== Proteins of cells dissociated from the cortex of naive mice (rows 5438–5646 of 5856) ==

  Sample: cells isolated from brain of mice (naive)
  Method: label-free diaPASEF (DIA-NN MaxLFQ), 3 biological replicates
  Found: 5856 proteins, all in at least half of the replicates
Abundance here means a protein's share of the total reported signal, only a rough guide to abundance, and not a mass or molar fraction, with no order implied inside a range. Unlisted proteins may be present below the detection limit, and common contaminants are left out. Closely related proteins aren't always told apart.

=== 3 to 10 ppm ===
Abca1; Ahdc1; Aif1; Alg10b; Alg8; Alg9; Angptl3; Ankrd13b/Ankrd13d; Ankrd34b; Arxes1/Arxes2; Asic2; Atg2a; Atp6v0a2; Atpaf2; Aven; Bag1; Bbs7; Bet1; Bloc1s1; Borcs6; Borcs8.
Brinp3; Brpf3; Ca5b; Cacna1i; Camk1g; Ccnyl1; Cdc40; Cdc42ep4; Cdk18; Cfdp1; Chchd1; Coa5; Cog6; Coq10b; Ctbs; Ctdsp1; Ctnnbl1; Dapk1; Dcc; Dcxr; Ddx43.
Dhfr; Dhx29; Dis3l; Dop1b; Drp2; Dtx3; Dym; Dynlt3; Dzip1; Eef1akmt2; Efnb3; Eif3g; Eif4e2; Elmod2; Elp5; Enpp1; Epb41l4b; Erbb4; Ergic2; Ergic3; Ero1b.
Fam217b; Fam98c; Fars2; Fcer1g; Frs2/Frs3; Fstl1; Fubp3; Fut8; Galnt17; Galnt5; Gfm2; Gpsm2; Hbs1l; Igdcc4; Igf1r; Ireb2; Jpt1; Kcnq5; Kirrel3; Kpna2; Kxd1.
Lmbr1; Lrtm2; Lsm2; Mettl13; Mief1; Mobp; Mospd2; Mrpl33; Mta1; Mtmr4; Ncor2; Ndufaf6; Nfic/Nfix/Nfib/…; Nfix; Nipa1; Nlrp14; Noc2l; Nos1ap; Nova2/Nova1; Npr2; Nt5c1a.
Nucks1; Nudt16l1; Nudt8; Nup35; Otulinl; Pabpn1; Pcdhga12; Pde10a; Pdgfrb; Pex26; Pfkfb1/Pfkfb4; Pik3cg; Plek; Plxdc1; Pnpla7; Pofut2; Pogz; Pole; Polr1c; Ppp1r16a; Pradc1.
Prkcz; Prorp; Psmb10; Ptar1; Ptpn3; Rad21; Rapgefl1; Rbfox2/Rbfox1; Reln; Rgma; Rnf157; Rnf2; Rnf34; Rpl22l1; Rpl29; Rps6ka2; Rrp12; Rufy2; Rwdd2a; Sanbr; Scpep1.
Sdf2l1; Selenos; Senp7; Sf3a2; Sil1; Sipa1l3; Slc16a7; Slc25a16; Slc25a32; Slc25a40; Slc33a1; Slitrk4; Snrpf; Sos2; Spon1; Srp14; Srsf11; Ssh2; Stat5b; Stk16; Ston2.
Sympk; Tax1bp3; Tbc1d1; Tbc1d22b; Tcf25; Tesk1; Th; Thoc1; Timp2; Tmeff1; Tmem106b; Tmem151a; Tmem169; Tmem41b; Tom1l1; Tor2a; Tsc22d2; Ttbk2; Txlna; Txnrd3; Tyw5.
Ubash3a; Ube2g1; Ubp1; Uevld; Unc5c; Upf3b; Urb1; Vps37a; Vps37b; Washc3; Wdr20; Wsb2; Wwp2; Xpo4; Ythdc2; Zap70; Zfand5; Zfp101; Zmynd11; Znf330.